**LD42035p (Dmel\CG5126) in Drosophila melanogaster**

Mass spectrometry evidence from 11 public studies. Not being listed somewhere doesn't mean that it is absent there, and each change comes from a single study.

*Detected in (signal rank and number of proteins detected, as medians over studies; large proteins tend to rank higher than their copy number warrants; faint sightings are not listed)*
prepupa; #1300 of 6900 (1 study)
larva; #1400 of 5100 (2 studies, 950 to 1800)
head; #1600 of 5300 (3 studies, 1600 to 1900)
S2R+ cells; #1700 of 4200 (1 study)
midgut; #1400 of 2400 (1 study)
testis; #2500 of 5700 (1 study)

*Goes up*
P. entomophila infection (6 h) vs uninfected [dissected guts of adult male Drosophila melanogaster]: 1.9x (n=5)
P. entomophila infection (16 h) vs uninfected [dissected guts of adult male Drosophila melanogaster]: 1.7x (n=5)
P. entomophila infection (16 h) vs uninfected [dissected guts of adult female Drosophila melanogaster]: 2.2x (n=5)

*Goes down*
salm knockdown vs wild type [indirect flight muscles of adult Drosophila melanogaster]: 1.7x (n=2)
additional heterozygous Xrp1 M2-73 mutation vs RpS3 heterozygous mutant alone [wing imaginal discs of third-instar larvae of Drosophila melanogaster]: 1.6x (n=3)